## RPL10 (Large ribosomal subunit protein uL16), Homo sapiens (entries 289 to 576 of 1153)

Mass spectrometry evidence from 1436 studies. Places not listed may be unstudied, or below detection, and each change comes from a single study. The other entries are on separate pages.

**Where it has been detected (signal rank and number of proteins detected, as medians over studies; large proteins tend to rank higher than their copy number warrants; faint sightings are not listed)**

NCI-H1975 cells; no. 360 of 5500 (2 studies, 290 to 440)
Huh1 cells; no. 380 of 5900 (2 studies, 160 to 590)
cholangiocytes; no. 430 of 7500 (1 study)
RPMI-8226 cells; no. 350 of 4900 (3 studies, 250 to 500)
pancreatic neuroendocrine neoplasm; no. 420 of 7000 (1 study)
THP-1 macrophages; no. 350 of 4800 (10 studies, middle half 250 to 500)
KCNR cells; no. 470 of 8700 (1 study)
C-28/I2 cells; no. 310 of 3800 (1 study)
tumor; no. 400 of 6200 (1 study)
A431/CCKBR cells; no. 300 of 3500 (1 study)
KG-1a cells; no. 390 of 6000 (1 study)
MUTZ-3 cells; no. 330 of 4200 (1 study)
lung alveoli; no. 210 of 1700 (1 study)
Kasumi-1 cells; no. 340 of 4500 (3 studies, 150 to 810)
Panc 10.05 cells; no. 380 of 5500 (1 study)
NCI-H838 cells; no. 290 of 3100 (1 study)
intrahepatic cholangiocarcinoma cell lines; no. 260 of 2700 (1 study)
tumor pericytes; no. 380 of 5600 (1 study)
cancer cell lines; no. 430 of 6900 (2 studies, 380 to 480)
HaCaT cells (Homo sapiens with Human alphaherpesvirus 1); no. 390 of 5800 (1 study)
DKFZ-BT66 cells; no. 390 of 5700 (1 study)
SUM159PT cells; no. 390 of 5600 (6 studies, 78 to 490)
fibroblasts; no. 390 of 5700 (6 studies, 180 to 940)
kidney tubular epithelial cells; no. 500 of 9200 (1 study)
SET-2 cells; no. 400 of 5900 (1 study)
THP-1 cells (Homo sapiens with Mycobacterium marinum); no. 290 of 3100 (1 study)
HEK293T cells (Homo sapiens with Severe acute respiratory syndrome coronavirus 2); no. 380 of 5200 (1 study)
PEO1 cells; no. 420 of 6300 (1 study)
KYSE-270 cells; no. 480 of 8300 (1 study)
LGG275 astrocytoma cells; no. 380 of 5300 (1 study)
Huh7 cells (Homo sapiens with MERS coronavirus); no. 440 of 6900 (1 study)
lung airway cells; no. 200 of 1500 (1 study)
HepAD38 cells; no. 350 of 4400 (1 study)
RS4;11 cells; no. 410 of 5800 (1 study)
NALM-6 cells; no. 480 of 8100 (1 study)
Mast97 cells; no. 500 of 8700 (1 study)
pericytes; no. 430 of 6500 (1 study)
HPAC cells; no. 350 of 4300 (2 studies, 230 to 470)
conventional CD4+ T cells; no. 290 of 3000 (1 study)
SK-OV-3 cells; no. 340 of 3900 (3 studies, 230 to 460)
NBL-S cells; no. 340 of 3900 (1 study)
CA1 region of hippocampus; no. 390 of 5300 (1 study)
HSMM-C3 cells; no. 350 of 4100 (1 study)
22Rv1 cells; no. 380 of 5000 (8 studies, middle half 340 to 690)
cardiac microtissue; no. 310 of 3300 (1 study)
epidermis of skin equivalent; no. 330 of 3700 (1 study)
epidermis; no. 240 of 1900 (5 studies, 140 to 1200)
thymus; no. 300 of 3100 (1 study)
MAST109 cells; no. 510 of 8700 (1 study)
HPAF-II cells; no. 340 of 3800 (2 studies, 300 to 380)
astrocytes; no. 350 of 4000 (3 studies, 260 to 540)
cytotrophoblast progenitor cells; no. 300 of 2900 (1 study)
stem cell-derived islets; no. 380 of 4700 (1 study)
C1R cells; no. 260 of 2200 (1 study)
BT40 cells; no. 380 of 4600 (1 study)
MKL-1 cells (Homo sapiens with Merkel cell polyomavirus); no. 350 of 3900 (1 study)
thyroid gland; no. 350 of 4000 (3 studies, 310 to 760)
RD cells (Homo sapiens with Enterovirus A71); no. 280 of 2600 (1 study)
HFFF2 cells; no. 460 of 6700 (1 study)
MCF7 cells; no. 370 of 4400 (34 studies, middle half 300 to 550)
Mono-Mac-6 cells; no. 430 of 6000 (1 study)
brain microvascular endothelial cells; no. 390 of 4900 (5 studies, 380 to 680)
PL-21 cells; no. 420 of 5700 (1 study)
regulatory T cells; no. 310 of 3100 (1 study)
U2OS cells; no. 410 of 5400 (17 studies, middle half 170 to 780)
glioma stem cells; no. 470 of 7000 (3 studies, 150 to 1600)
kidney tubules; no. 400 of 5000 (1 study)
Hs 766T cells; no. 290 of 2700 (1 study)
ML-2 cells; no. 430 of 5800 (1 study)
low-grade serous ovarian cancer cells; no. 330 of 3400 (1 study)
breast cell lines; no. 280 of 2300 (1 study)
AMO-1 cells; no. 360 of 3900 (2 studies, 75 to 640)
cardiac organoids; no. 400 of 5000 (2 studies, 370 to 440)
HMC3 cells; no. 510 of 8100 (2 studies, 500 to 530)
SK-N-SH cells (Homo sapiens with Severe acute respiratory syndrome coronavirus 2); no. 390 of 4600 (1 study)
meibomian gland carcinoma cells; no. 350 of 3800 (1 study)
teratoma; no. 340 of 3400 (1 study)
H292 cells; no. 240 of 1700 (1 study)
frontal lobe; no. 310 of 3000 (1 study)
BxPC-3 cells; no. 330 of 3300 (3 studies, 330 to 340)
A549 cells (Homo sapiens with Simian adenovirus Y25 with Severe acute respiratory syndrome coronavirus 2); no. 460 of 6400 (1 study)
MO3.13 cells; no. 290 of 2600 (2 studies, 52 to 540)
PL45 cells; no. 290 of 2500 (1 study)
CFPAC-1 cells; no. 280 of 2300 (1 study)
head and neck squamous cell carcinoma tumor; no. 560 of 9200 (1 study)
HUVEC; no. 460 of 6000 (7 studies, 160 to 770)
Caco-2 cells (Homo sapiens with Severe acute respiratory syndrome coronavirus 2); no. 420 of 5100 (4 studies, 170 to 590)
SeAx cells; no. 350 of 3500 (1 study)
intestinal organoid monolayers (Homo sapiens with microbial community); no. 470 of 6300 (1 study)
foreskin fibroblasts; no. 330 of 3000 (3 studies, 270 to 1100)
differentiated SH-SY5Y cells; no. 220 of 1300 (1 study)
iPSC-derived myoblasts; no. 460 of 5700 (1 study)
A1847 cells; no. 400 of 4400 (1 study)
dermal lymphatic endothelial cells; no. 410 of 4600 (1 study)
iPSC-derived microglia; no. 490 of 6500 (3 studies, 440 to 910)
IMR-32 cells; no. 340 of 3200 (1 study)
astrocytes (Homo sapiens with Severe acute respiratory syndrome coronavirus 2); no. 450 of 5600 (1 study)
iPSC-derived midbrain progenitor cells; no. 500 of 6700 (1 study)
Capan-2 cells; no. 370 of 3700 (2 studies, 240 to 490)
JHOC-5 cells; no. 510 of 6900 (2 studies, 260 to 750)
Purkinje cells; no. 360 of 3400 (1 study)
PNT1A cells; no. 450 of 5300 (1 study)
VCaP cells; no. 520 of 7100 (1 study)
astrocytes (Homo sapiens with Human immunodeficiency virus 1 with Severe acute respiratory syndrome coronavirus 2); no. 460 of 5600 (1 study)
DU145 cells; no. 490 of 6200 (2 studies, 150 to 820)
AGS cells; no. 450 of 5300 (3 studies, 200 to 1000)
KGN cells; no. 400 of 4100 (3 studies, 280 to 400)
MOLT-4 cells; no. 460 of 5600 (2 studies, 410 to 510)
HLE-B3 cells; no. 420 of 4600 (1 study)
QH cells; no. 370 of 3500 (1 study)
NT2 cells; no. 490 of 6100 (2 studies, 420 to 560)
bladder cancer cell lines; no. 440 of 4900 (1 study)
UMRC-2 cells; no. 310 of 2400 (1 study)
air-liquid interface bronchial epithelial cultures (Homo sapiens with Rhinovirus C); no. 270 of 1900 (1 study)
Hep3B2.1-7 cells; no. 510 of 6600 (1 study)
A673 cells; no. 480 of 5900 (2 studies, 370 to 600)
jejunal enterocytes; no. 490 of 6200 (1 study)
cartilage chondrocytes; no. 350 of 3100 (1 study)
RH36 cells; no. 410 of 4300 (1 study)
H1975 cells; no. 340 of 3000 (1 study)
WPMY-1 cells; no. 350 of 3100 (1 study)
T24 cells; no. 420 of 4400 (4 studies, 160 to 2900)
iPSC-derived endothelial cells; no. 520 of 6700 (1 study)
myoblasts; no. 330 of 2700 (2 studies, 270 to 390)
ovarian carcinoma; no. 430 of 4400 (1 study)
SW1463 cells; no. 600 of 8600 (1 study)
iPSC-derived neurons; no. 530 of 6800 (4 studies, 350 to 810)
SNU-423 cells; no. 530 of 6600 (1 study)
SNU-C5 cells (Homo sapiens with Escherichia coli); no. 620 of 9100 (1 study)
HK-2 cells (Homo sapiens with Severe acute respiratory syndrome coronavirus 2); no. 430 of 4300 (1 study)
CaOV3 cells; no. 460 of 5000 (1 study)
spleen; no. 370 of 3200 (1 study)
OVCAR-8 cells; no. 420 of 4100 (2 studies, 220 to 620)
podocytes; no. 340 of 2700 (2 studies, 280 to 400)
SK-BR-3 cells; no. 490 of 5600 (3 studies, 280 to 660)
hTERT-BJ-5ta fibroblasts; no. 320 of 2300 (1 study)
diffuse intrinsic pontine glioma cells; no. 340 of 2600 (1 study)
pancreatic islets; no. 500 of 5800 (2 studies, 270 to 730)
stratum corneum; no. 390 of 3500 (1 study)
HepaRG cells; no. 310 of 2200 (3 studies, 220 to 390)
U251 cells; no. 490 of 5400 (3 studies, 440 to 700)
NLF cells; no. 400 of 3600 (1 study)
patient-derived glioblastoma cells; no. 430 of 4100 (1 study)
perirhinal cortex; no. 470 of 4900 (1 study)
ME-1 cells; no. 510 of 5800 (1 study)
LN-229 cells; no. 300 of 2000 (2 studies, 85 to 520)
circulating osteoprogenitor cells; no. 370 of 2900 (1 study)
C3A cells; no. 400 of 3400 (1 study)
granulosa cells; no. 440 of 4000 (4 studies, 240 to 600)
colorectal adenoma; no. 500 of 5200 (2 studies, 410 to 590)
keratinocytes; no. 440 of 4000 (5 studies, 120 to 590)
HFE145 cells; no. 340 of 2400 (1 study)
bone marrow leukemic blasts; no. 330 of 2200 (1 study)
trophectoderm stem cells; no. 380 of 3000 (1 study)
esophagus; no. 370 of 2800 (6 studies, 120 to 710)
Caki-1 cells; no. 290 of 1700 (2 studies, 140 to 450)
ACH-3P cells; no. 360 of 2600 (1 study)
thoracic aorta; no. 580 of 6800 (1 study)
SNU-C5 cells; no. 630 of 8000 (1 study)
epithelial cells; no. 380 of 2900 (1 study)
PC-3 cells; no. 570 of 6400 (9 studies, middle half 370 to 1300)
1BR3-hTERT cells; no. 610 of 7400 (1 study)
medulloblastoma tumor; no. 650 of 8300 (1 study)
cultured adipocytes; no. 560 of 6000 (1 study)
SiHa cells (Homo sapiens with Human papillomavirus type 16); no. 450 of 3900 (1 study)
embryoid bodies; no. 610 of 7200 (1 study)
LNCaP-abl cells; no. 310 of 1900 (1 study)
jejunal mucosa; no. 580 of 6400 (1 study)
pancreatic cancer cells; no. 570 of 6300 (3 studies, 62 to 690)
differentiated neural progenitor cells; no. 560 of 5900 (1 study)
distal colon; no. 290 of 1600 (1 study)
ascending colon; no. 350 of 2300 (1 study)
HFFF-TERT fibroblasts (Homo sapiens with Human betaherpesvirus 5); no. 610 of 7000 (2 studies, 540 to 680)
breast; no. 560 of 5900 (3 studies, 340 to 2000)
mammary xenograft tumor (Homo sapiens with Mus musculus); no. 660 of 8100 (1 study)
pluripotent stem cell-derived neurons; no. 470 of 4100 (1 study)
naive B cells; no. 420 of 3300 (2 studies, 180 to 660)
oral squamous cell carcinoma; no. 500 of 4600 (1 study)
A-498 cells; no. 640 of 7400 (1 study)
cultured breast cell line; no. 620 of 6900 (1 study)
alveolar type 2 epithelial cells; no. 380 of 2600 (1 study)
cerebral organoids; no. 570 of 5700 (8 studies, middle half 410 to 790)
T cells; no. 460 of 3700 (7 studies, 130 to 610)
melanoma tumor; no. 400 of 2700 (1 study)
CD4+ T cells; no. 550 of 5200 (4 studies, 330 to 690)
monocyte-derived mature dendritic cells (Homo sapiens with Human alphaherpesvirus 1); no. 480 of 3900 (1 study)
colon; no. 500 of 4300 (8 studies, middle half 320 to 780)
mature monocyte-derived dendritic cells (Homo sapiens with human herpesvirus 1); no. 470 of 3800 (1 study)
SW1990 cells; no. 640 of 7000 (1 study)
pancreatic duct-like organoids; no. 550 of 5200 (2 studies, 290 to 810)
Hs 578T cells; no. 580 of 5600 (2 studies, 320 to 830)
NCH82 cells; no. 390 of 2600 (1 study)
stem cell-derived cardiomyocyte aggregates; no. 490 of 4000 (1 study)
CD8+ T cells; no. 380 of 2400 (4 studies, 180 to 530)
NCI-H292 cells; no. 350 of 2000 (1 study)
NB1 cells; no. 710 of 8300 (2 studies, 540 to 870)
kidney organoids; no. 480 of 3800 (2 studies, 350 to 610)
proximal colon; no. 300 of 1600 (1 study)
anterior lens capsule; no. 570 of 5500 (1 study)
NCI-H1568 cells; no. 660 of 7200 (1 study)
ReN-derived astrocytes; no. 380 of 2300 (1 study)
iPSC-derived cardioids; no. 530 of 4600 (1 study)
sonicate fluid; no. 410 of 2700 (1 study)
SEM cells; no. 700 of 8100 (1 study)
CuFi-5 cells; no. 470 of 3700 (1 study)
menstrual blood-derived mesenchymal stem cells; no. 280 of 1300 (1 study)
olfactory mucosa; no. 450 of 3300 (1 study)
skull; no. 510 of 4200 (2 studies, 490 to 530)
neuroblastoma cells; no. 380 of 2300 (2 studies, 260 to 500)
BPH1 cells; no. 310 of 1600 (1 study)
MKN45 cells; no. 390 of 2400 (1 study)
pericytes (Homo sapiens with Severe acute respiratory syndrome coronavirus 2); no. 640 of 6500 (1 study)
SNU-387 cells; no. 630 of 6300 (2 studies, 360 to 910)
Ewing sarcoma xenograft tumors (Homo sapiens with Mus musculus); no. 590 of 5600 (1 study)
pericytes (Homo sapiens with Human immunodeficiency virus 1 with Severe acute respiratory syndrome coronavirus 2); no. 640 of 6500 (1 study)
bone marrow mesenchymal stem cells; no. 510 of 4000 (3 studies, 400 to 1500)
RC-K8 cells; no. 720 of 7800 (1 study)
trophoblast stem cells; no. 590 of 5200 (2 studies, 170 to 1000)
thrombus; no. 400 of 2300 (1 study)
esophageal epithelium; no. 410 of 2500 (1 study)
RT-112 cells; no. 420 of 2600 (2 studies, 120 to 710)
bone marrow reticulocytes; no. 340 of 1700 (1 study)
colon organoids; no. 480 of 3300 (3 studies, 400 to 580)
patient-derived tumoroids; no. 680 of 6600 (1 study)
epidermal keratinocytes; no. 450 of 2900 (3 studies, 290 to 770)
MCF7-TR cells; no. 300 of 1300 (1 study)
colorectal tumor; no. 600 of 5100 (4 studies, 550 to 800)
GP2d cells; no. 660 of 6200 (1 study)
testicular peritubular cells; no. 430 of 2600 (2 studies, 300 to 560)
MDA-MB-231-LM2 cells; no. 630 of 5600 (1 study)
lymph node; no. 380 of 2000 (1 study)
T47D cells; no. 590 of 4800 (7 studies, 270 to 810)
iPSC-derived neural cells; no. 770 of 8300 (1 study)
SW480 and SW620 cells; no. 520 of 3700 (1 study)
thyroid; no. 370 of 1900 (2 studies, 350 to 400)
CD4+CCR6+ T cells; no. 600 of 5000 (1 study)
iPSC-derived podocytes; no. 500 of 3400 (1 study)
WaGa cells (Homo sapiens with Merkel cell polyomavirus); no. 560 of 4200 (1 study)
monocyte-derived mature dendritic cells (Homo sapiens with Human alphaherpesvirus 2); no. 540 of 3900 (1 study)
urinary bladder; no. 590 of 4600 (1 study)
glioblastoma stem cells; no. 470 of 2900 (2 studies, 220 to 720)
liver microtissues; no. 320 of 1300 (1 study)
BT-549 cells; no. 670 of 5900 (4 studies, 170 to 900)
midbrain organoids; no. 700 of 6300 (1 study)
carotid atherosclerotic plaque; no. 590 of 4400 (1 study)
Huh-7 Lunet cells; no. 460 of 2700 (1 study)
myospheres; no. 440 of 2500 (1 study)
brainstem; no. 560 of 4000 (1 study)
myotubes; no. 450 of 2500 (3 studies, 350 to 610)
UM-UC-3 cells; no. 580 of 4100 (2 studies, 190 to 970)
HEK293T cells (Homo sapiens with Human immunodeficiency virus 1); no. 270 of 890 (1 study)
SCC13 cells; no. 600 of 4400 (1 study)
LNCaP cells; no. 640 of 5000 (8 studies, middle half 480 to 1000)
HFFF-TERT fibroblasts (Homo sapiens with Vaccinia virus); no. 760 of 6900 (2 studies, 470 to 1100)
NUGC-4 cells; no. 440 of 2300 (1 study)
skin; no. 520 of 3200 (12 studies, middle half 320 to 760)
OSU-CLL cells; no. 270 of 840 (1 study)
proximal tubular epithelial cells; no. 740 of 6400 (1 study)
placenta barrier model; no. 780 of 7000 (1 study)
monocyte-derived macrophages; no. 660 of 5000 (8 studies, middle half 420 to 880)
pheochromocytoma cells; no. 560 of 3600 (1 study)
interventricular septum; no. 690 of 5400 (1 study)
CHP-212 cells; no. 410 of 1900 (1 study)
soleus muscle; no. 560 of 3600 (1 study)
monocytes; no. 510 of 2900 (4 studies, 260 to 660)
iPS cells; no. 550 of 3400 (5 studies, 290 to 690)
cardiac fibroblasts; no. 540 of 3200 (2 studies, 270 to 810)
breast tumor; no. 610 of 4100 (7 studies, 83 to 1300)
induced neurons; no. 730 of 5900 (5 studies, 220 to 800)
MEL202 R625G-DEG cells; no. 850 of 7900 (1 study)
LM3 cells; no. 700 of 5300 (1 study)
retinal pigment epithelium; no. 810 of 7100 (1 study)
HFFF-TERT fibroblasts; no. 800 of 6900 (2 studies, 490 to 1100)
bile duct; no. 660 of 4600 (1 study)
primary hepatocytes; no. 680 of 4900 (3 studies, 510 to 1000)
peripheral blood leukocytes; no. 620 of 4100 (1 study)
lung; no. 610 of 3900 (8 studies, middle half 310 to 930)
neural stem cells; no. 900 of 8400 (2 studies, 650 to 1100)
TT cells; no. 880 of 8100 (1 study)
choroid plexus organoids; no. 780 of 6300 (1 study)
B-ALL cells; no. 420 of 1800 (1 study)
DAOY cells; no. 760 of 5900 (2 studies, 380 to 1100)
ileum; no. 590 of 3500 (1 study)
colorectal cancer organoids; no. 780 of 6200 (3 studies, 420 to 830)
acute myeloid leukemia cells; no. 650 of 4300 (1 study)
entorhinal cortex; no. 690 of 4800 (1 study)
adipocytes; no. 610 of 3700 (2 studies, 280 to 940)
ovary; no. 600 of 3600 (2 studies, 440 to 760)